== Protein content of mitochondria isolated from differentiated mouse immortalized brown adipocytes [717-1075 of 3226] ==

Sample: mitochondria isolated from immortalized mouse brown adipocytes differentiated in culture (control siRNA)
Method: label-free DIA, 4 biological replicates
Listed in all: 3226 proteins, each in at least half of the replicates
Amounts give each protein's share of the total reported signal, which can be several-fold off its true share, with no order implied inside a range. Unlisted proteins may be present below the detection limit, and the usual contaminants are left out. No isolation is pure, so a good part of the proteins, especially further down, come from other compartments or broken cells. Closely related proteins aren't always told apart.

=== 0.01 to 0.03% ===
symbol	protein	annotated in
Abcb10	ATP-binding cassette sub-family B member 10, mitochondrial	mitochondrion
Abhd10	Palmitoyl-protein thioesterase ABHD10, mitochondrial	mitochondrion
Abhd12	Lysophosphatidylserine lipase ABHD12	endoplasmic reticulum and mitochondrion
Abhd16a	Phosphatidylserine lipase ABHD16A	membrane
Acaa1a	3-ketoacyl-CoA thiolase A, peroxisomal	peroxisome
Acly	ATP-citrate synthase	cytoplasm and cytosol
Acp6	Lysophosphatidic acid phosphatase type 6	mitochondrion
Acsl3	Fatty acid CoA ligase Acsl3	mitochondrion and peroxisome
Actn4	Alpha-actinin-4	nucleus and cytoplasm
Actr1a	Alpha-centractin	cytoplasm and cytoskeleton
Acvr1c	Activin receptor type-1C	cell membrane
Add1	Alpha-adducin	cytoplasm and cytoskeleton
Add3	Gamma-adducin	cytoplasm and cytoskeleton
Afg1l	AFG1-like ATPase	mitochondrion
Afg3l1	Mitochondrial inner membrane m-AAA protease component AFG3L1	mitochondrion
Aifm2	Ferroptosis suppressor protein 1	lipid droplet and cell membrane
Akap1	A-kinase anchor protein 1, mitochondrial	mitochondrion and endoplasmic reticulum
Aldh5a1	Succinate-semialdehyde dehydrogenase, mitochondrial	mitochondrion
Aldh9a1	4-trimethylaminobutyraldehyde dehydrogenase	cytoplasm and cytosol
Alyref	THO complex subunit 4	nucleus and cytoplasm
Amacr	Alpha-methylacyl-CoA racemase	peroxisome and mitochondrion
Anp32a	Acidic leucine-rich nuclear phosphoprotein 32 family member A	nucleus and cytoplasm
Anxa1	Annexin A1	nucleus and cytoplasm
Ap1s1	AP-1 complex subunit sigma-1A	Golgi and cytoplasmic vesicle membrane
Ap2a2	AP-2 complex subunit alpha-2	cell membrane and membrane
Ap2b1	AP-2 complex subunit beta	cell membrane and membrane
Ap2s1	AP-2 complex subunit sigma	cell membrane and membrane
Arf3	ADP-ribosylation factor 3	Golgi and cytoplasm
Arpc3	Actin-related protein 2/3 complex subunit 3	cytoplasm and cytoskeleton
Arpc4	Actin-related protein 2/3 complex subunit 4	cytoplasm and cytoskeleton
Arxes1	Adipocyte-related X-chromosome expressed sequence 1	endoplasmic reticulum
Atp2a3	Sarcoplasmic/endoplasmic reticulum calcium ATPase 3	endoplasmic reticulum and sarcoplasmic reticulum membrane
Atp6v1a	V-type proton ATPase catalytic subunit A	cytoplasm and cytosol
Atp6v1b2	V-type proton ATPase subunit B, brain isoform	apical cell membrane and melanosome
Bckdk	Branched-chain alpha-ketoacid dehydrogenase kinase	mitochondrion
Bola3	BolA-like protein 3	mitochondrion
Bpnt2	Golgi-resident adenosine 3',5'-bisphosphate 3'-phosphatase	Golgi
Btf3l4	Transcription factor BTF3 homolog 4	
Ca3	Carbonic anhydrase 3	cytoplasm
Cald1	Caldesmon 1	
Camk2d	Calcium/calmodulin-dependent protein kinase type II subunit delta	cell membrane and sarcolemma
Caprin1	Caprin-1	cytoplasm and cytoplasmic ribonucleoprotein granule
Capza1	F-actin-capping protein subunit alpha-1	cytoplasm and cytoskeleton
Cavin3	Caveolae-associated protein 3	cytoplasm and cytosol
Ccar1	Cell division cycle and apoptosis regulator protein 1	cytoplasm and perinuclear region
Ccdc51	Mitochondrial potassium channel	mitochondrion
Cfl1	Cofilin-1	nucleus and cytoplasm
Cgnl1	Cingulin-like protein 1	cell junction and tight junction
Chp1	Calcineurin B homologous protein 1	nucleus and cytoplasm
Cisd3	CDGSH iron-sulfur domain-containing protein 3, mitochondrial	mitochondrion
Clic4	Chloride intracellular channel protein 4	cytoplasm and cytoskeleton
Clpb	Mitochondrial disaggregase	mitochondrion
Clpp	ATP-dependent Clp protease proteolytic subunit, mitochondrial	mitochondrion
Clta	Clathrin light chain A	cytoplasmic vesicle membrane and membrane
Cnpy2	Protein canopy homolog 2	endoplasmic reticulum
Coa7	Cytochrome c oxidase assembly factor 7	mitochondrion
Coasy	Bifunctional coenzyme A synthase	cytoplasm and mitochondrion
Col1a2	Collagen alpha-2(I) chain	secreted and extracellular space
Col4a1	Collagen alpha-1(IV) chain	secreted and extracellular space
Col4a2	Collagen alpha-2(IV) chain	secreted and extracellular space
Col5a1	Collagen alpha-1(V) chain	secreted and extracellular space
Col5a2	Collagen alpha-2(V) chain	secreted and extracellular space
Col6a2	Collagen alpha-2(VI) chain	secreted and extracellular space
Col6a3	Collagen alpha-3(VI) chain	
Colgalt1	Procollagen galactosyltransferase 1	endoplasmic reticulum
Comtd1	Catechol O-methyltransferase domain-containing protein 1	membrane
Copa	Coatomer subunit alpha	cytoplasm and Golgi
Copb1	Coatomer subunit beta	cytoplasm and Golgi
Copg1	Coatomer subunit gamma-1	cytoplasm and cytosol
Coq10a	Coenzyme Q-binding protein COQ10 homolog B, mitochondrial	
Coq3	Ubiquinone biosynthesis O-methyltransferase, mitochondrial	mitochondrion
Coq5	2-methoxy-6-polyprenyl-1,4-benzoquinol methylase, mitochondrial	mitochondrion
Coq7	NADPH-dependent 3-demethoxyubiquinone 3-hydroxylase, mitochondrial	mitochondrion
Cox6a1	Cytochrome c oxidase subunit 6A1, mitochondrial	mitochondrion
Cox7a2l	Cytochrome c oxidase subunit 7A2-like, mitochondrial	mitochondrion
Cp	Ceruloplasmin	secreted
Cpox	Oxygen-dependent coproporphyrinogen-III oxidase, mitochondrial	mitochondrion
Crls1	Cardiolipin synthase (CMP-forming)	mitochondrion
Cryz	Quinone oxidoreductase	cytoplasm
Csde1	Cold shock domain-containing protein E1	cytoplasm and stress granule
Ctnnb1	Catenin beta-1	cytoplasm and nucleus
Cyp20a1	Cytochrome P450 20A1	membrane
D2hgdh	D-2-hydroxyglutarate dehydrogenase, mitochondrial	mitochondrion
Dag1	Dystroglycan 1	secreted and extracellular space
Dars2	Aspartate--tRNA ligase, mitochondrial	mitochondrion
Ddx1	ATP-dependent RNA helicase DDX1	nucleus and cytoplasm
Ddx28	Probable ATP-dependent RNA helicase DDX28	nucleus and mitochondrion
Ddx39b	Spliceosome RNA helicase Ddx39b	nucleus and cytoplasm
Ddx5	Probable ATP-dependent RNA helicase DDX5	nucleus and nucleolus
Dguok	Deoxyguanosine kinase, mitochondrial	mitochondrion and cytoplasm
Dhcr7	7-dehydrocholesterol reductase	endoplasmic reticulum
Dhrs4	Dehydrogenase/reductase SDR family member 4	peroxisome
Dhrs7	Dehydrogenase/reductase SDR family member 7	endoplasmic reticulum
Dipk2a	Divergent protein kinase domain 2A	Golgi and cytoplasmic vesicle
Dlg1	Disks large homolog 1	cell membrane and basolateral cell membrane
Dnm1l	Dynamin-1-like protein	cytoplasm and cytosol
Dnm2	Dynamin-2	cytoplasm and cytoskeleton
Dpep1	Dipeptidase 1	apical cell membrane and cell projection
Dpp7	Dipeptidyl peptidase 2	lysosome and cytoplasmic vesicle
Dync1h1	Cytoplasmic dynein 1 heavy chain 1	cytoplasm and cytoskeleton
Echdc3	Enoyl-CoA hydratase domain-containing protein 3, mitochondrial	mitochondrion
Eci2	Enoyl-CoA delta isomerase 2	mitochondrion and peroxisome
Eif2s3x	Eukaryotic translation initiation factor 2 subunit 3, X-linked	cytoplasm and cytosol
Eif3a	Eukaryotic translation initiation factor 3 subunit A	cytoplasm and cytoskeleton
Eif3b	Eukaryotic translation initiation factor 3 subunit B	cytoplasm and stress granule
Eif3c	Eukaryotic translation initiation factor 3 subunit C	cytoplasm
Eif3e	Eukaryotic translation initiation factor 3 subunit E	cytoplasm and nucleus
Eif3i	Eukaryotic translation initiation factor 3 subunit I	cytoplasm
Eif4a2	Eukaryotic initiation factor 4A-II	
Eif4b	Eukaryotic translation initiation factor 4B	
Eif4g1	Eukaryotic translation initiation factor 4 gamma 1	cytoplasm and nucleus
Eif5a	Eukaryotic translation initiation factor 5A-1	cytoplasm and nucleus
Elmod2	ELMO domain-containing protein 2	
Emc2	ER membrane protein complex subunit 2	endoplasmic reticulum
Emc3	ER membrane protein complex subunit 3	endoplasmic reticulum
Emc7	Endoplasmic reticulum membrane protein complex subunit 7	endoplasmic reticulum
Ergic1	Endoplasmic reticulum-Golgi intermediate compartment protein 1	endoplasmic reticulum and Golgi
Ermp1	Endoplasmic reticulum metallopeptidase 1	endoplasmic reticulum
Esyt1	Extended synaptotagmin-1	endoplasmic reticulum and cell membrane
Esyt2	Extended synaptotagmin-2	cell membrane and endoplasmic reticulum
Etf1	Eukaryotic peptide chain release factor subunit 1	cytoplasm
Etfrf1	Electron transfer flavoprotein regulatory factor 1	mitochondrion
Ethe1	Persulfide dioxygenase ETHE1, mitochondrial	cytoplasm and nucleus
Faf2	FAS-associated factor 2	cytoplasm and lipid droplet
Fdps	Farnesyl pyrophosphate synthase	cytoplasm
Fdxr	NADPH:adrenodoxin oxidoreductase, mitochondrial	mitochondrion
Fkbp2	Peptidyl-prolyl cis-trans isomerase FKBP2	endoplasmic reticulum
Fkbp3	Peptidyl-prolyl cis-trans isomerase FKBP3	nucleus
Fkbp8	Peptidyl-prolyl cis-trans isomerase FKBP8	mitochondrion
Fkbp9	Peptidyl-prolyl cis-trans isomerase FKBP9	endoplasmic reticulum
Flad1	FAD synthase	cytoplasm
Flna	Filamin-A	cytoplasm and cell cortex
Flot1	Flotillin-1	cell membrane and endosome
Flot2	Flotillin-2	cell membrane and membrane
Fus	RNA-binding protein FUS	nucleus
G3bp2	Ras GTPase-activating protein-binding protein 2	cytoplasm and stress granule
Gaa	Lysosomal alpha-glucosidase	lysosome
Gba1	Lysosomal acid glucosylceramidase	lysosome
Gbe1	1,4-alpha-glucan-branching enzyme	
Gcn1	Stalled ribosome sensor GCN1	cytoplasm
Glrx5	Glutaredoxin-related protein 5, mitochondrial	mitochondrion
Gls	Glutaminase kidney isoform, mitochondrial	mitochondrion and cytoplasm
Gna11	Guanine nucleotide-binding protein subunit alpha-11	cell membrane and cytoplasm
Gnai3	Guanine nucleotide-binding protein G(i) subunit alpha-3	cytoplasm and cell membrane
Gns	N-acetylglucosamine-6-sulfatase	lysosome
Gosr1	Golgi SNAP receptor complex member 1	Golgi
Grhpr	Glyoxylate reductase/hydroxypyruvate reductase	
Gsn	Gelsolin	cytoplasm and cytoskeleton
Gsr	Glutathione reductase, mitochondrial	mitochondrion and cytoplasm
H6pd	GDH/6PGL endoplasmic bifunctional protein	endoplasmic reticulum
Hagh	Hydroxyacylglutathione hydrolase, mitochondrial	mitochondrion and cytoplasm
Hars2	Histidine--tRNA ligase, mitochondrial	mitochondrion
Hax1	HCLS1-associated protein X-1	mitochondrion and endoplasmic reticulum
Hebp1	Heme-binding protein 1	cytoplasm
Hexb	Beta-hexosaminidase subunit beta	lysosome and cytoplasmic vesicle
Hip1	Huntingtin-interacting protein 1	cytoplasm and nucleus
Hm13	Signal peptide peptidase	endoplasmic reticulum and membrane
Hmgb1	High mobility group protein B1	nucleus and cytoplasm
Hnrnpa1	Heterogeneous nuclear ribonucleoprotein A1	nucleus and cytoplasm
Hpdl	4-hydroxyphenylpyruvate dioxygenase-like protein	mitochondrion
Hsd11b1	11-beta-hydroxysteroid dehydrogenase 1	endoplasmic reticulum
Hsp90aa1	Heat shock protein HSP 90-alpha	nucleus and cytoplasm
Ilf2	Interleukin enhancer-binding factor 2	nucleus and nucleolus
Isg15	Ubiquitin-like protein ISG15	cytoplasm and secreted
Itga1	Integrin alpha-1	membrane
Khsrp	Far upstream element-binding protein 2	nucleus and cytoplasm
Kras	GTPase KRas	cell membrane and endomembrane system
Lamb1	Laminin subunit beta-1	secreted and extracellular space
Lamc1	Laminin subunit gamma-1	secreted and extracellular space
Lamtor3	Ragulator complex protein LAMTOR3	late endosome membrane
Larp4	La-related protein 4	cytoplasm and stress granule
Ldha	L-lactate dehydrogenase A chain	cytoplasm
Lin7c	Protein lin-7 homolog C	cell membrane and basolateral cell membrane
Lipa	Lysosomal acid lipase/cholesteryl ester hydrolase	lysosome
Lman1	Protein ERGIC-53	endoplasmic reticulum and Golgi
Lmna	Prelamin-A/C	nucleus and nucleoplasm
Lrp1	Prolow-density lipoprotein receptor-related protein 1	cell membrane and membrane
Lrrc40	Leucine-rich repeat-containing protein 40	
Lyplal1	Lysophospholipase-like protein 1	cytoplasm and cytosol
Lyrm7	Complex III assembly factor LYRM7	mitochondrion
Man2b1	Lysosomal alpha-mannosidase	lysosome
Manf	Mesencephalic astrocyte-derived neurotrophic factor	secreted and endoplasmic reticulum
Maoa	Amine oxidase [flavin-containing] A	mitochondrion
Map7d1	MAP7 domain-containing protein 1	cytoplasm and cytoskeleton
Mcat	Malonyl-CoA-acyl carrier protein transacylase, mitochondrial	mitochondrion
Mcm3	DNA replication licensing factor MCM3	nucleus and chromosome
Mcu	Calcium uniporter protein, mitochondrial	mitochondrion
Mdh1	Malate dehydrogenase, cytoplasmic	cytoplasm and cytosol
Mesd	LRP chaperone MESD	endoplasmic reticulum
Mff	Mitochondrial fission factor	mitochondrion and peroxisome
Mfge8	Lactadherin	membrane and secreted
Mfn1	Mitofusin-1	mitochondrion
Mfn2	Mitofusin-2	mitochondrion
Mix23	Protein MIX23	
Mmab	Corrinoid adenosyltransferase MMAB	mitochondrion
Mpdu1	Mannose-P-dolichol utilization defect 1 protein	membrane
Mrpl1	Large ribosomal subunit protein uL1m	mitochondrion
Mrpl11	Large ribosomal subunit protein uL11m	mitochondrion
Mrpl16	Large ribosomal subunit protein uL16m	mitochondrion
Mrpl18	Large ribosomal subunit protein uL18m	mitochondrion
Mrpl19	Large ribosomal subunit protein bL19m	mitochondrion
Mrpl2	Large ribosomal subunit protein uL2m	mitochondrion
Mrpl22	Large ribosomal subunit protein uL22m	mitochondrion
Mrpl28	Large ribosomal subunit protein bL28m	mitochondrion
Mrpl3	Large ribosomal subunit protein uL3m	mitochondrion
Mrpl33	Large ribosomal subunit protein bL33m	mitochondrion
Mrpl35	Large ribosomal subunit protein bL35m	mitochondrion
Mrpl40	Large ribosomal subunit protein mL40	mitochondrion
Mrpl44	Large ribosomal subunit protein mL44	mitochondrion
Mrpl46	Large ribosomal subunit protein mL46	mitochondrion
Mrpl49	Large ribosomal subunit protein mL49	mitochondrion
Mrpl51	Large ribosomal subunit protein mL51	mitochondrion
Mrpl53	Large ribosomal subunit protein mL53	mitochondrion
Mrpl54	Large ribosomal subunit protein mL54	mitochondrion
Mrpl55	Large ribosomal subunit protein mL55	mitochondrion
Mrpl58	Large ribosomal subunit protein mL62	mitochondrion
Mrps10	Small ribosomal subunit protein uS10m	mitochondrion
Mrps11	Small ribosomal subunit protein uS11m	mitochondrion
Mrps12	Small ribosomal subunit protein uS12m	mitochondrion
Mrps18b	Small ribosomal subunit protein mS40	mitochondrion
Mrps2	Small ribosomal subunit protein uS2m	mitochondrion
Mrps24	Small ribosomal subunit protein uS3m	mitochondrion
Mrps30	Large ribosomal subunit protein mL65	mitochondrion
Mrps31	Small ribosomal subunit protein mS31	mitochondrion
Mrps35	Small ribosomal subunit protein mS35	mitochondrion
Mrps7	Small ribosomal subunit protein uS7m	mitochondrion
Mtatp8	ATP synthase F(0) complex subunit 8	mitochondrion
Mtdh	Protein LYRIC	endoplasmic reticulum and nucleus
Mterf2	Transcription termination factor 2, mitochondrial	mitochondrion
Mtfr1l	Mitochondrial fission regulator 1-like	mitochondrion
Mthfd1	C-1-tetrahydrofolate synthase, cytoplasmic	cytoplasm
Mthfd2	Bifunctional methylenetetrahydrofolate dehydrogenase/cyclohydrolase, mitochondrial	mitochondrion
Mtif2	Translation initiation factor IF-2, mitochondrial	mitochondrion
Mtm1	Myotubularin	cytoplasm and cell membrane
Mtres1	Mitochondrial transcription rescue factor 1	mitochondrion
Myadm	Myeloid-associated differentiation marker	membrane
Myh10	Myosin-10	cell projection and lamellipodium
Myl12b	Myosin regulatory light chain 12B	
Myl6	Myosin light polypeptide 6	
Naa15	N-alpha-acetyltransferase 15, NatA auxiliary subunit	cytoplasm and nucleus
Nadk2	NAD kinase 2, mitochondrial	mitochondrion
Naga	Alpha-N-acetylgalactosaminidase	lysosome
Ncln	BOS complex subunit NCLN	endoplasmic reticulum
Ncstn	Nicastrin	membrane and cytoplasmic vesicle membrane
Ndufa11	NADH dehydrogenase [ubiquinone] 1 alpha subcomplex subunit 11	mitochondrion
Ndufa3	NADH dehydrogenase [ubiquinone] 1 alpha subcomplex subunit 3	mitochondrion
Ndufaf3	NADH dehydrogenase [ubiquinone] 1 alpha subcomplex assembly factor 3	nucleus and mitochondrion
Ndufaf4	NADH dehydrogenase [ubiquinone] 1 alpha subcomplex assembly factor 4	mitochondrion and membrane
Ndufb1	NADH dehydrogenase [ubiquinone] 1 beta subcomplex subunit 1	mitochondrion
Ndufs6	NADH dehydrogenase [ubiquinone] iron-sulfur protein 6, mitochondrial	mitochondrion
Nid1	Nidogen-1	secreted and extracellular space
Nmt1	Glycylpeptide N-tetradecanoyltransferase 1	cytoplasm and cytosol
Nono	Non-POU domain-containing octamer-binding protein	nucleus and nucleolus
Nt5dc2	5'-nucleotidase domain containing 2	
Nucb1	Nucleobindin-1	Golgi and cytoplasm
Nup85	Nuclear pore complex protein Nup85	nucleus and nuclear pore complex
Ogt	UDP-N-acetylglucosamine--peptide N-acetylglucosaminyltransferase 110 kDa subunit	cytoplasm and nucleus
P4ha2	Prolyl 4-hydroxylase subunit alpha-2	endoplasmic reticulum
Pa2g4	Proliferation-associated protein 2G4	cytoplasm and nucleus
Pacsin3	Protein kinase C and casein kinase II substrate protein 3	cytoplasm and cell membrane
Park7	Parkinson disease protein 7 homolog	cell membrane and cytoplasm
Pcbd2	Pterin-4-alpha-carbinolamine dehydratase 2	
Pcbp2	Poly(rC)-binding protein 2	nucleus and cytoplasm
Pdk3	[Pyruvate dehydrogenase (acetyl-transferring)] kinase isozyme 3, mitochondrial	mitochondrion
Pla2g15	Lysosomal phospholipase A and acyltransferase	secreted and lysosome
Plpp3	Phospholipid phosphatase 3	cell membrane and basolateral cell membrane
Pnpla8	Calcium-independent phospholipase A2-gamma	endoplasmic reticulum and mitochondrion
Pon3	Serum paraoxonase/lactonase 3	secreted and extracellular space
Prrc2c	Protein PRRC2C	cytoplasm and stress granule
Prxl2a	Peroxiredoxin-like 2A	cytoplasm and secreted
Ptbp3	Polypyrimidine tract-binding protein 3	
Ptpmt1	Phosphatidylglycerophosphatase and protein-tyrosine phosphatase 1	mitochondrion
Ptrh2	Peptidyl-tRNA hydrolase 2, mitochondrial	mitochondrion
Pycr1	Pyrroline-5-carboxylate reductase 1, mitochondrial	mitochondrion
Q8VE95	UPF0598 protein C8orf82 homolog	
Qdpr	Dihydropteridine reductase	
Rab35	Ras-related protein Rab-35	cell membrane and membrane
Rab9a	Ras-related protein Rab-9A	cell membrane and endoplasmic reticulum
Ran	GTP-binding nuclear protein Ran	nucleus and cytoplasm
Rars2	Probable arginine--tRNA ligase, mitochondrial	mitochondrion
Rbbp7	Histone-binding protein RBBP7	nucleus
Rer1	Protein RER1	Golgi
Rhot2	Mitochondrial Rho GTPase 2	mitochondrion
Rida	2-iminobutanoate/2-iminopropanoate deaminase	cytoplasm and nucleus
Rmdn3	Regulator of microtubule dynamics protein 3	mitochondrion and cytoplasm
Rpl36a	Large ribosomal subunit protein eL42	cytoplasm
Rpl9	Large ribosomal subunit protein uL6	cytoplasm
Rtn4	Reticulon-4	endoplasmic reticulum and cell membrane
Scarb1	Scavenger receptor class B member 1	cell membrane and membrane
Scarb2	Lysosome membrane protein 2	lysosome
Sccpdh	Saccharopine dehydrogenase-like oxidoreductase	
Sco2	Protein SCO2 homolog, mitochondrial	mitochondrion
Scpep1	Retinoid-inducible serine carboxypeptidase	secreted
Scrib	Protein scribble homolog	cell membrane and cell junction
Sec11a	Signal peptidase complex catalytic subunit SEC11A	endoplasmic reticulum
Sec23a	Protein transport protein Sec23A	cytoplasmic vesicle and copii-coated vesicle membrane
Sec31a	Protein transport protein Sec31A	cytoplasm and cytoplasmic vesicle
Sec63	Translocation protein SEC63 homolog	endoplasmic reticulum
Septin8	Septin-8	cytoplasm and cytoskeleton
Sfpq	Splicing factor, proline- and glutamine-rich	nucleus and cytoplasm
Sgpl1	Sphingosine-1-phosphate lyase 1	endoplasmic reticulum
Sh3kbp1	SH3 domain-containing kinase-binding protein 1	cytoplasm and cytoskeleton
Slc25a12	Electrogenic aspartate/glutamate antiporter SLC25A12, mitochondrial	mitochondrion
Slc25a24	Mitochondrial adenyl nucleotide antiporter SLC25A24	mitochondrion
Slc25a35	Solute carrier family 25 member 35	mitochondrion
Slc25a40	Mitochondrial glutathione transporter SLC25A40	mitochondrion
Slc30a9	Proton-coupled zinc antiporter SLC30A9, mitochondrial	mitochondrion and nucleus
Slc35b2	Adenosine 3'-phospho 5'-phosphosulfate transporter 1	Golgi
Slc36a2	Proton-coupled amino acid transporter 2	cell membrane and endoplasmic reticulum
Slc7a6	Y+L amino acid transporter 2	cell membrane
Snap23	Synaptosomal-associated protein 23	cell membrane and synapse
Snrpd3	Small nuclear ribonucleoprotein Sm D3	cytoplasm and cytosol
Snta1	Alpha-1-syntrophin	cell membrane and sarcolemma
Sorbs1	Sorbin and SH3 domain-containing protein 1	cell junction and adherens junction
Spcs2	Signal peptidase complex subunit 2	endoplasmic reticulum
Spg7	Mitochondrial inner membrane m-AAA protease component paraplegin	mitochondrion
Sqor	Sulfide:quinone oxidoreductase, mitochondrial	mitochondrion
Srsf1	Serine/arginine-rich splicing factor 1	cytoplasm and nucleus
Srsf10	Serine/arginine-rich splicing factor 10	nucleus
Srsf7	Serine/arginine-rich splicing factor 7	nucleus and cytoplasm
Steap3	Metalloreductase STEAP3	endosome membrane
Stt3b	Dolichyl-diphosphooligosaccharide--protein glycosyltransferase subunit STT3B	endoplasmic reticulum
Supv3l1	ATP-dependent RNA helicase SUPV3L1, mitochondrial	nucleus and mitochondrion
Tamm41	Phosphatidate cytidylyltransferase, mitochondrial	mitochondrion
Tdrkh	Tudor and KH domain-containing protein	cytoplasm and mitochondrion
Timm21	Mitochondrial import inner membrane translocase subunit Tim21	mitochondrion
Timm29	Mitochondrial import inner membrane translocase subunit Tim29	mitochondrion
Timm9	Mitochondrial import inner membrane translocase subunit Tim9	mitochondrion
Tm9sf2	Transmembrane 9 superfamily member 2	endosome membrane and Golgi
Tm9sf3	Transmembrane 9 superfamily member 3	membrane
Tma7	Translation machinery-associated protein 7	
Tmed7	Transmembrane emp24 domain-containing protein 7	
Tmem120a	Transmembrane protein 120A	cell membrane and nucleus
Tmem177	Transmembrane protein 177	mitochondrion
Tmem186	Transmembrane protein 186	mitochondrion
Tmem33	Transmembrane protein 33	endoplasmic reticulum and melanosome
Tmem43	Transmembrane protein 43	endoplasmic reticulum and nucleus
Tmx3	Protein disulfide-isomerase TMX3	endoplasmic reticulum
Tns1	Tensin-1	cell surface and cell junction
Tomm22	Mitochondrial import receptor subunit TOM22 homolog	mitochondrion
Top2b	DNA topoisomerase 2-beta	nucleus and nucleolus
Tpp1	Tripeptidyl-peptidase 1	lysosome and melanosome
Trmt10c	tRNA methyltransferase 10 homolog C	mitochondrion
Tspan3	Tetraspanin-3	membrane
Txndc5	Thioredoxin domain-containing protein 5	endoplasmic reticulum
U2af1	Splicing factor U2AF 35 kDa subunit	nucleus
Uggt1	UDP-glucose:glycoprotein glucosyltransferase 1	endoplasmic reticulum
Uqcc1	Ubiquinol-cytochrome c reductase complex assembly factor 1	mitochondrion and cytoplasmic vesicle
Uso1	General vesicular transport factor p115	cytoplasm and cytosol
Vapb	Vesicle-associated membrane protein-associated protein B	endoplasmic reticulum
Vcl	Vinculin	cell membrane and cell junction
Vwa8	von Willebrand factor A domain-containing protein 8	mitochondrion
Wls	Protein wntless homolog	Golgi and cytoplasmic vesicle membrane
Xpnpep3	Xaa-Pro aminopeptidase 3	mitochondrion and cytoplasm
Yes1	Tyrosine-protein kinase Yes	cell membrane and cytoplasm
Yipf3	Protein YIPF3	cell membrane and Golgi
Yme1l1	ATP-dependent zinc metalloprotease YME1L1	mitochondrion
Ywhab	14-3-3 protein beta/alpha	cytoplasm and melanosome
Ywhag	14-3-3 protein gamma	cytoplasm and cytosol